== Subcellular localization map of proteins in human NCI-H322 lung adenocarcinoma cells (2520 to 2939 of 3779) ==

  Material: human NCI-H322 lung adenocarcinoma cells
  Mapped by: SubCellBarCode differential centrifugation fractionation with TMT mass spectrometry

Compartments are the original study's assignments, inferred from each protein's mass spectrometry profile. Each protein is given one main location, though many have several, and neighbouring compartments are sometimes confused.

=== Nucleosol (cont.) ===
Gene name,Note
COLGALT1,annotated in UniProt as endoplasmic reticulum
CORO1C,annotated in UniProt as cell membrane and cell projection
COX17,annotated in UniProt as mitochondrion and cytoplasm
COX19,annotated in UniProt as cytoplasm and cytosol
CPOX,annotated in UniProt as mitochondrion
CPSF6,
CPSF7,
CREBBP,
CRELD2,annotated in UniProt as endoplasmic reticulum
CRY1,
CRY2,
CSNK2A1,
CSPP1,annotated in UniProt as cytoplasm and cytoskeleton
CSTF1,
CSTF2,
CTBP1,
CTBS,annotated in UniProt as lysosome
CTDP1,
CTNNBL1,
CTR9,
CTSB,annotated in UniProt as lysosome and melanosome
CTSC,annotated in UniProt as lysosome
CWC15,
CWC27,
CWF19L2,
CXXC1,
CYCS,annotated in UniProt as mitochondrion
DAPK3,
DCAF15,
DCAF5,
DCAF6,
DDA1,
DDX1,
DDX17,
DDX42,
DDX46,
DEK,
DHX38,
DHX40,
DIABLO,annotated in UniProt as mitochondrion and cytoplasm
DIDO1,
DIS3,
DNMT1,
DPF2,
E2F1,
E2F3,
E2F7,
E2F8,
EEA1,annotated in UniProt as cytoplasm and early endosome membrane
EED,
EEFSEC,
EIF3C,annotated in UniProt as cytoplasm
EIF3D,annotated in UniProt as cytoplasm
EIF3F,annotated in UniProt as cytoplasm
EIF3G,
EIF3H,annotated in UniProt as cytoplasm
EIF3K,
EIF4B,
EIF4E2,annotated in UniProt as cytoplasm and p-body
ELF1,
ELF2,
ELL2,
ENDOG,annotated in UniProt as mitochondrion
EOGT,annotated in UniProt as endoplasmic reticulum
EP300,
EPB41L3,annotated in UniProt as cytoplasm and cytoskeleton
EPM2AIP1,annotated in UniProt as endoplasmic reticulum
EPS15L1,
ERAP1,annotated in UniProt as endoplasmic reticulum
ERCC2,
ERCC3,
ERCC8,
ERP29,annotated in UniProt as endoplasmic reticulum and melanosome
ETAA1,
ETV3,
EYA3,
FAM133B,
FAM136A,
FAM76A,
FAM76B,
FAM98B,
FANCD2,
FARSA,annotated in UniProt as cytoplasm
FARSB,annotated in UniProt as cytoplasm
FBXL19,
FBXO38,
FIBP,
FKBP10,annotated in UniProt as endoplasmic reticulum
FKBP14,annotated in UniProt as endoplasmic reticulum
FKBP2,annotated in UniProt as endoplasmic reticulum
FKBP5,
FKBP9,annotated in UniProt as endoplasmic reticulum
FNBP4,
FOXC1,
FOXG1,
FOXJ2,
FOXK1,
FOXK2,
FOXP1,
FOXP4,
FUCA1,annotated in UniProt as lysosome
FUCA2,annotated in UniProt as secreted
FUS,
FUT11,annotated in UniProt as endoplasmic reticulum
GAA,annotated in UniProt as lysosome
GABPB2,
GALNS,annotated in UniProt as lysosome
GANAB,annotated in UniProt as endoplasmic reticulum and Golgi
GATA6,
GCC1,annotated in UniProt as cytoplasm and Golgi
GCC2,annotated in UniProt as cytoplasm and Golgi
GFER,annotated in UniProt as mitochondrion and cytoplasm
GIGYF2,
GLA,annotated in UniProt as lysosome
GLI3,
GMEB1,
GMEB2,
GNS,annotated in UniProt as lysosome
GOLGA3,annotated in UniProt as cytoplasm and Golgi
GOLGA4,annotated in UniProt as cytoplasm and Golgi
GOPC,annotated in UniProt as cytoplasm and Golgi
GPALPP1,
GPATCH1,
GPATCH8,
GPBP1L1,
GTF2H1,
GTF2H2,
GTF2H3,
GTF2H4,
GTF2H5,
H6PD,annotated in UniProt as endoplasmic reticulum
HBP1,
HCFC1,
HDAC1,
HDAC2,
HDLBP,
HEATR3,
HEXA,annotated in UniProt as lysosome
HEXB,annotated in UniProt as lysosome and cytoplasmic vesicle
HEXIM1,
HIRIP3,
HIVEP1,
HMG20B,
HMGXB3,
HNRNPK,
HNRNPLL,
HOMEZ,
HSF1,
HSF2,
HSP90B1,annotated in UniProt as endoplasmic reticulum and sarcoplasmic reticulum lumen
HSPA5,annotated in UniProt as endoplasmic reticulum and melanosome
HTATSF1,
HTRA2,annotated in UniProt as mitochondrion and endoplasmic reticulum
HYOU1,annotated in UniProt as endoplasmic reticulum
IDS,annotated in UniProt as lysosome
IDUA,annotated in UniProt as lysosome
IFI30,annotated in UniProt as secreted and lysosome
IFRD1,
INTS3,
IRF2,
ISCA1,annotated in UniProt as mitochondrion
ITSN2,annotated in UniProt as cytoplasm
IWS1,
JMJD1C,
JMJD6,
KBTBD7,
KDM1A,
KDM3A,
KDM4B,
KDM5C,
KHDRBS1,
KHSRP,
KIF2C,
KIF4A,
KIFC1,
KLF16,
KLF3,
KLF5,
KMT2D,
LCOR,
LDB1,
LEO1,
LGMN,annotated in UniProt as lysosome
LIG1,
LIN37,
LIN52,
LIN54,
LIN9,
LRPAP1,annotated in UniProt as rough endoplasmic reticulum lumen and endoplasmic reticulum
LRRC41,
LRWD1,
LSM12,annotated in UniProt as cytoplasm
LUC7L,
LUC7L3,
LUZP1,
MAD2L1BP,
MAML1,
MAN2B2,annotated in UniProt as secreted
MANBA,annotated in UniProt as lysosome
MANF,annotated in UniProt as secreted and endoplasmic reticulum
MAP1A,annotated in UniProt as cytoplasm and cytoskeleton
MASTL,
MAX,
MBIP,
MBNL1,
MCFD2,annotated in UniProt as endoplasmic reticulum and Golgi
MCM2,
MCM3,
MCM4,
MCM5,
MCM6,
MCM7,
MCM9,
MECOM,
MED15,
MED17,
MED21,
MED22,
MED27,
MED29,
MED4,
MED6,
MED8,
MED9,
MEIS1,
MEPCE,
METAP1,annotated in UniProt as cytoplasm
MIER1,
MIER2,
MIER3,
MINPP1,annotated in UniProt as endoplasmic reticulum and secreted
MIS12,
MLH3,
MLLT1,
MMS22L,
MNAT1,
MNT,
MORC2,
MORC3,
MORF4L1,
MPG,
MPLKIP,
MRGBP,
MSH2,
MSH3,
MSH6,
MYBL2,
MYO18A,annotated in UniProt as Golgi and cytoplasm
NAB1,
NABP2,
NAGA,annotated in UniProt as lysosome
NASP,
NBN,
NCAPG2,
NCAPH2,
NCOA1,
NCOA2,
NCOA3,
NCOA6,
NCOR2,
NELFA,
NELFB,
NELFCD,
NELFE,
NENF,annotated in UniProt as secreted and extracellular space
NEU1,annotated in UniProt as lysosome and cell membrane
NFIA,
NFIB,
NFYA,
NFYB,
NFYC,
NMT1,annotated in UniProt as cytoplasm and cytosol
NONO,
NPC2,annotated in UniProt as secreted and endoplasmic reticulum
NPLOC4,
NRDE2,
NRF1,
NSL1,
NSMCE2,
NSMCE4A,
NSRP1,
NUDT21,
ORC2,
OTUD5,
P4HB,annotated in UniProt as endoplasmic reticulum and melanosome
PAF1,
PAPOLG,
PARP1,
PBX1,
PBX2,
PBX3,
PCF11,
PCGF5,
PDIA3,annotated in UniProt as endoplasmic reticulum and melanosome
PDIA4,annotated in UniProt as endoplasmic reticulum and melanosome
PDIA5,annotated in UniProt as endoplasmic reticulum
PDIA6,annotated in UniProt as endoplasmic reticulum and cell membrane
PDLIM2,
PDS5A,
PER1,
PHF21A,
PIAS4,
PITX2,
PKNOX1,
PLA2G15,annotated in UniProt as lysosome and secreted
PLEKHJ1,
PLEKHM2,annotated in UniProt as cytoplasm and lysosome
PLOD2,annotated in UniProt as rough endoplasmic reticulum membrane
PML,
PNKP,
POFUT1,annotated in UniProt as endoplasmic reticulum
POFUT2,annotated in UniProt as endoplasmic reticulum and Golgi
POGLUT1,annotated in UniProt as endoplasmic reticulum
POLB,
POLD1,
POLD2,
POLD3,
POLE,
POLE2,
POU2F1,
PPIB,annotated in UniProt as virion and endoplasmic reticulum
PPP1R12C,annotated in UniProt as cytoplasm and cytoskeleton
PPP1R18,annotated in UniProt as cytoplasm and cytoskeleton
PPP1R8,
PPP4R2,
PPWD1,
PQBP1,
PRC1,
PRCC,
PRIM2,
PRKCSH,annotated in UniProt as endoplasmic reticulum
PRMT1,
PRMT6,
PRPF38B,
PRPF39,
PRPF40A,
PSME3,
PSPC1,
PUF60,
PUS3,
PYGO2,
QKI,
QSER1,
RAD18,
RAD50,
RAD51D,
RAD54L2,
RANBP3,
RARA,
RARG,
RASA3,annotated in UniProt as cell membrane
RAVER1,
RBBP5,
RBBP6,
RBBP7,
RBBP8,
RBFOX2,
RBL1,
RBL2,
RBM18,
RBM25,
RBM26,
RBM27,
RBM33,
RBPJ,
RCN1,annotated in UniProt as endoplasmic reticulum
RCOR1,
RCOR3,
RECQL,
RFWD3,
RFX1,
RFX3,
RFX5,
RFX7,
RMDN1,annotated in UniProt as cytoplasm and cytoskeleton
RMI1,
RNF168,
RNF220,
RNMT,
RP9,
RPA1,
RPUSD2,
RSRC1,
RSRC2,
RTCB,
RTF1,
RYBP,
S100A10,
S100PBP,
SATB1,
SATB2,
SCAF4,
SCAF8,
SCML2,
SENP6,
SERBP1,
SERPINH1,annotated in UniProt as endoplasmic reticulum
SET,
SETD1A,
SETDB1,
SF1,
SFMBT1,
SFPQ,
SFSWAP,
SIRT1,
SIRT6,
SIX4,
SKIL,
SKP2,
SLC4A1AP,
SMARCAD1,
SMARCAL1,
SMARCB1,
SMARCC1,
SMARCC2,
SMARCD3,
SMARCE1,
SMC5,
SMCHD1,
SMNDC1,